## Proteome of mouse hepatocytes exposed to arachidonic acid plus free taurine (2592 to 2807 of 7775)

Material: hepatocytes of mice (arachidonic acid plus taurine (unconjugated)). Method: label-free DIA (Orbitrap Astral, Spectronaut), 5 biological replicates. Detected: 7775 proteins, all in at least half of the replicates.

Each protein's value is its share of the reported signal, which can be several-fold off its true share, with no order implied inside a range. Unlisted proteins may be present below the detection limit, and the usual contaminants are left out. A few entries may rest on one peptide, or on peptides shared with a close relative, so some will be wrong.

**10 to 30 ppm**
symbol	accession	protein
Acot7	Q91V12	Cytosolic acyl coenzyme A thioester hydrolase
Adck1	Q9D0L4	AarF domain-containing protein kinase 1
Alg11	Q3TZM9	GDP-Man:Man(3)GlcNAc(2)-PP-Dol alpha-1,2-mannosyltransferase
Alg2	Q9DBE8	Alpha-1,3/1,6-mannosyltransferase ALG2
Ap1s1	P61967	AP-1 complex subunit sigma-1A
Ap3m1	Q9JKC8	AP-3 complex subunit mu-1
Apoc3	P33622	Apolipoprotein C-III
Aqr	Q8CFQ3	RNA helicase aquarius
Araf	P04627	Serine/threonine-protein kinase A-Raf
Armc10	Q9D0L7	Armadillo repeat-containing protein 10
As3mt	Q91WU5	Arsenite methyltransferase
Atp6v1c1	Q9Z1G3	V-type proton ATPase subunit C 1
Atpaf1	Q811I0	ATP synthase mitochondrial F1 complex assembly factor 1
Bcas2	Q9D287	Pre-mRNA-splicing factor SPF27
Bco2	Q99NF1	Carotenoid-cleaving dioxygenase, mitochondrial
Bet1	O35623	BET1 homolog
Brix1	Q9DCA5	Ribosome biogenesis protein BRX1 homolog
C2cd2l	Q80X80	Phospholipid transfer protein C2CD2L
Capns1	O88456	Calpain small subunit 1
Cd302	Q9DCG2	CD302 antigen
Cdc42bpb	Q7TT50	Serine/threonine-protein kinase MRCK beta
Cdv3	Q4VAA2	Protein CDV3
Cebpb	P28033	CCAAT/enhancer-binding protein beta
Chchd1	Q9CQA6	Small ribosomal subunit protein mS37
Chmp2a	Q9DB34	Charged multivesicular body protein 2a
Chtop	Q9CY57	Chromatin target of PRMT1 protein
Ciao3	Q7TMW6	Cytosolic iron-sulfur assembly component 3
Cnih4	Q9CX13	Protein cornichon homolog 4
Cog6	Q8R3I3	Conserved oligomeric Golgi complex subunit 6
Col1a1	P11087	Collagen alpha-1(I) chain
Comtd1	Q8BIG7	Catechol O-methyltransferase domain-containing protein 1
Cope	O89079	Coatomer subunit epsilon
Cops2	P61202	COP9 signalosome complex subunit 2
Coq10b	Q3THF9	Coenzyme Q-binding protein COQ10 homolog B, mitochondrial
Cotl1	Q9CQI6	Coactosin-like protein
Cox16	Q9CR63	Cytochrome c oxidase assembly protein COX16 homolog, mitochondrial
Cpsf1	Q9EPU4	Cleavage and polyadenylation specificity factor subunit 1
Cpsf7	Q8BTV2	Cleavage and polyadenylation specificity factor subunit 7
Ctnnbl1	Q9CWL8	Beta-catenin-like protein 1
Cyp2b19	O55071	Cytochrome P450 2B19
Dcn	P28654	Decorin
Ddx18	Q8K363	ATP-dependent RNA helicase DDX18
Ddx23	D3Z0M9	RNA helicase
Deptor	Q570Y9	DEP domain-containing mTOR-interacting protein
Dmd	P11531	Dystrophin
Dnm3	Q8BZ98	Dynamin-3
Dpy30	Q99LT0	Protein dpy-30 homolog
Ecm1	Q61508	Extracellular matrix protein 1
Efr3a	Q8BG67	Protein EFR3 homolog A
Eif4h	Q9WUK2	Eukaryotic translation initiation factor 4H
Epb41l2	O70318	Band 4.1-like protein 2
Ergic2	Q9CR89	Endoplasmic reticulum-Golgi intermediate compartment protein 2
Exoc8	Q6PGF7	Exocyst complex component 8
Fam98b	Q80VD1	Protein FAM98B
Fmc1	Q9CR13	Protein FMC1 homolog
Foxred1	Q3TQB2	FAD-dependent oxidoreductase domain-containing protein 1
Fto	Q8BGW1	Alpha-ketoglutarate-dependent dioxygenase FTO
Fundc2	Q9D6K8	FUN14 domain-containing protein 2
Gabarapl2	P60521	Gamma-aminobutyric acid receptor-associated protein-like 2
Gimap4	Q99JY3	GTPase IMAP family member 4
Glrx	Q9QUH0	Glutaredoxin-1
Golga2	Q921M4	Golgin subfamily A member 2
Gosr2	O35166	Golgi SNAP receptor complex member 2
Gpaa1	Q9WTK3	GPI-anchor transamidase component GPAA1
Gsdmd	Q9D8T2	Gasdermin-D
H2ac21	Q64522	Histone H2A type 2-B
Hgs	Q99LI8	Hepatocyte growth factor-regulated tyrosine kinase substrate
Hprt1	P00493	Hypoxanthine-guanine phosphoribosyltransferase
Hras	Q61411	GTPase HRas
Hsd3b5	Q61694	NADPH-dependent 3-keto-steroid reductase Hsd3b5
Hsdl1	Q8BTX9	Inactive hydroxysteroid dehydrogenase-like protein 1
Hsph1	Q61699	Heat shock protein 105 kDa
Immp2l	Q8BPT6	Mitochondrial inner membrane protease subunit 2
Inf2	Q0GNC1	Inverted formin-2
Isca1	Q9D924	Iron-sulfur cluster assembly 1 homolog, mitochondrial
Ist1	Q9CX00	IST1 homolog
Kank2	Q8BX02	KN motif and ankyrin repeat domain-containing protein 2
Kct2	Q8K201	Keratinocyte-associated transmembrane protein 2
Khnyn	Q80U38	Protein KHNYN
Kpna6	O35345	Importin subunit alpha-7
Kras	P32883	GTPase KRas
Lcat	P16301	Phosphatidylcholine-sterol acyltransferase
Lemd2	Q6DVA0	LEM domain-containing protein 2
Lias	Q99M04	Lipoyl synthase, mitochondrial
Lipt2	Q9D009	Octanoyl-[acyl-carrier-protein]:protein N-octanoyltransferase LIPT2, mitochondrial
Litaf	Q9JLJ0	Lipopolysaccharide-induced tumor necrosis factor-alpha factor homolog
Lman2l	P59481	VIP36-like protein
Lsm7	Q9CQQ8	U6 snRNA-associated Sm-like protein LSm7
Luc7l3	Q5SUF2	Luc7-like protein 3
Lypla2	Q9WTL7	Acyl-protein thioesterase 2
Man1a2	P39098	Mannosyl-oligosaccharide 1,2-alpha-mannosidase IB
Map2k2	Q63932	Dual specificity mitogen-activated protein kinase kinase 2
Map4	P27546	Microtubule-associated protein 4
Mapre1	Q61166	Microtubule-associated protein RP/EB family member 1
Mat2a	Q3THS6	S-adenosylmethionine synthase isoform type-2
Mcts1	Q9DB27	Malignant T-cell-amplified sequence 1
Mecp2	Q9Z2D6	Methyl-CpG-binding protein 2
Micos13	Q8R404	MICOS complex subunit MIC13
Mmgt1	Q8K273	ER membrane protein complex subunit 5
Mnt	O08789	Max-binding protein MNT
Mocs3	A2BDX3	Adenylyltransferase and sulfurtransferase MOCS3
Mpp1	P70290	55 kDa erythrocyte membrane protein
Mrpl51	Q9CPY1	Large ribosomal subunit protein mL51
Mrpl54	Q9CPW3	Large ribosomal subunit protein mL54
Mrto4	Q9D0I8	mRNA turnover protein 4 homolog
Mthfd1l	Q3V3R1	Monofunctional C1-tetrahydrofolate synthase, mitochondrial
Mtpn	P62774	Myotrophin
Myadm	O35682	Myeloid-associated differentiation marker
Myef2	Q8C854	Myelin expression factor 2
Nap1l1	P28656	Nucleosome assembly protein 1-like 1
Napsa	O09043	Napsin-A
Ndst1	Q3UHN9	Bifunctional heparan sulfate N-deacetylase/N-sulfotransferase 1
Nedd4	P46935	E3 ubiquitin-protein ligase NEDD4
Nfib	P97863	Nuclear factor 1 B-type
Nip7	Q9CXK8	60S ribosome subunit biogenesis protein NIP7 homolog
Nudt2	P56380	Bis(5'-nucleosyl)-tetraphosphatase [asymmetrical]
Nup107	Q8BH74	Nuclear pore complex protein Nup107
Nup160	Q9Z0W3	Nuclear pore complex protein Nup160
Nup214	Q80U93	Nuclear pore complex protein Nup214
Nup88	Q8CEC0	Nuclear pore complex protein Nup88
Nxf1	Q99JX7	Nuclear RNA export factor 1
Ostf1	Q62422	Osteoclast-stimulating factor 1
Oxsr1	Q6P9R2	Serine/threonine-protein kinase OSR1
Pald1	P70261	Paladin
Pawr	Q925B0	PRKC apoptosis WT1 regulator protein
Pdf	S4R2K0	Peptide deformylase, mitochondrial
Pds5b	Q4VA53	Sister chromatid cohesion protein PDS5 homolog B
Pex19	Q8VCI5	Peroxisomal biogenesis factor 19
Pfkfb1	P70266	6-phosphofructo-2-kinase/fructose-2,6-bisphosphatase 1
Pgam5	Q8BX10	Serine/threonine-protein phosphatase PGAM5, mitochondrial
Phkb	Q7TSH2	Phosphorylase b kinase regulatory subunit beta
Pi4k2a	Q2TBE6	Phosphatidylinositol 4-kinase type 2-alpha
Pigt	Q8BXQ2	GPI-anchor transamidase component PIGT
Pitpna	P53810	Phosphatidylinositol transfer protein alpha isoform
Plaa	P27612	Phospholipase A-2-activating protein
Pole3	Q9JKP7	DNA polymerase epsilon subunit 3
Ppef2	O35385	Serine/threonine-protein phosphatase with EF-hands 2
Ppig	A2AR02	Peptidyl-prolyl cis-trans isomerase G
Prkag1	O54950	5'-AMP-activated protein kinase subunit gamma-1
Prkcb	P68404	Protein kinase C beta type
Prpf4	Q9DAW6	U4/U6 small nuclear ribonucleoprotein Prp4
Prps1l1	Q8C5R8	ribose-phosphate diphosphokinase
Psmb10	O35955	Proteasome subunit beta type-10
Psmd5	Q8BJY1	26S proteasome non-ATPase regulatory subunit 5
Pspc1	Q8R326	Paraspeckle component 1
Ptdss1	Q99LH2	Phosphatidylserine synthase 1
Ptp4a1	Q63739	Protein tyrosine phosphatase type IVA 1
Ptpn21	Q62136	Tyrosine-protein phosphatase non-receptor type 21
Pum3	Q8BKS9	Pumilio homolog 3
Rab43	Q8CG50	Ras-related protein Rab-43
Rab4a	P56371	Ras-related protein Rab-4A
Rabl3	Q9D4V7	Rab-like protein 3
Rbm10	Q99KG3	RNA-binding protein 10
Rbm4	Q8C7Q4	RNA-binding protein 4
Rbpms	Q9WVB0	RNA-binding protein with multiple splicing
Rbx1	P62878	E3 ubiquitin-protein ligase RBX1
Retreg3	Q9CQV4	Reticulophagy regulator 3
Rhbg	Q8BUX5	Ammonium transporter Rh type B
Rheb	Q921J2	GTP-binding protein Rheb
Rhob	P62746	Rho-related GTP-binding protein RhoB
Rnf185	Q91YT2	E3 ubiquitin-protein ligase RNF185
Rpl7l1	Q9D8M4	Large ribosomal subunit protein uL30-like 1
Rpusd3	Q14AI6	Mitochondrial mRNA pseudouridine synthase Rpusd3
S100a11	P50543	Protein S100-A11
Sbds	P70122	Ribosome maturation protein SBDS
Scrib	Q80U72	Protein scribble homolog
Sdf2	Q9DCT5	Stromal cell-derived factor 2
Selenoi	Q80TA1	Ethanolaminephosphotransferase 1
Sgk2	Q9QZS5	Serine/threonine-protein kinase Sgk2
Siae	P70665	Sialate O-acetylesterase
Slc16a2	O70324	Monocarboxylate transporter 8
Slc25a46	Q9CQS4	Mitochondrial outer membrane protein SLC25A46
Slc35b1	P97858	Solute carrier family 35 member B1
Slc35e1	Q8CD26	Solute carrier family 35 member E1
Slc44a1	Q6X893	Choline transporter-like protein 1
Slc6a6	O35316	Sodium- and chloride-dependent taurine transporter
Slmap	Q3URD3	Sarcolemmal membrane-associated protein
Smarca5	Q91ZW3	SWI/SNF-related matrix-associated actin-dependent regulator of chromatin subfamily A member 5
Smc3	Q9CW03	Structural maintenance of chromosomes protein 3
Srsf9	Q9D0B0	Serine/arginine-rich splicing factor 9
St3gal5	O88829	Lactosylceramide alpha-2,3-sialyltransferase
Stom	P54116	Stomatin
Supt5h	O55201	Transcription elongation factor SPT5
Tamm41	Q3TUH1	Phosphatidate cytidylyltransferase, mitochondrial
Tbca	P48428	Tubulin-specific chaperone A
Thoc2	B1AZI6	THO complex subunit 2
Tial1	P70318	Nucleolysin TIAR
Tmem53	Q9D0Z3	Transmembrane protein 53
Tmem69	Q3KQJ0	Transmembrane protein 69
Tmem87b	Q8BKU8	Transmembrane protein 87B
Tmem97	Q8VD00	Sigma intracellular receptor 2
Tns2	Q8CGB6	Tensin-2
Tor1a	Q9ER39	Torsin-1A
Tp53bp2	Q8CG79	Apoptosis-stimulating of p53 protein 2
Tra2a	Q6PFR5	Transformer-2 protein homolog alpha
Trappc4	Q9ES56	Trafficking protein particle complex subunit 4
Trmu	Q9DAT5	Mitochondrial tRNA-specific 2-thiouridylase 1
Trnt1	Q8K1J6	CCA tRNA nucleotidyltransferase 1, mitochondrial
Txndc15	Q6P6J9	Thioredoxin domain-containing protein 15
Tysnd1	Q9DBA6	Peroxisomal leader peptide-processing protease
Ube2i	P63280	SUMO-conjugating enzyme UBC9
Ube2l3	P68037	Ubiquitin-conjugating enzyme E2 L3
Ube4a	E9Q735	Ubiquitin conjugation factor E4 A
Uqcr11	Q9CPX8	Cytochrome b-c1 complex subunit 10
Urad	Q283N4	2-oxo-4-hydroxy-4-carboxy-5-ureidoimidazoline decarboxylase
Vcpip1	Q8CDG3	Deubiquitinating protein VCPIP1
Vmp1	Q99KU0	Vacuole membrane protein 1
Vti1b	O88384	Vesicle transport through interaction with t-SNAREs homolog 1B
Vwa5a	Q99KC8	von Willebrand factor A domain-containing protein 5A
Wdr43	Q6ZQL4	WD repeat-containing protein 43
Wdr75	Q3U821	WD repeat-containing protein 75
Yipf3	Q3UDR8	Protein YIPF3
Zbtb20	Q8K0L9	Zinc finger and BTB domain-containing protein 20
Zfp105	G3X9I0	Zinc finger protein 105
Zfr	O88532	Zinc finger RNA-binding protein
Znf326	O88291	DBIRD complex subunit ZNF326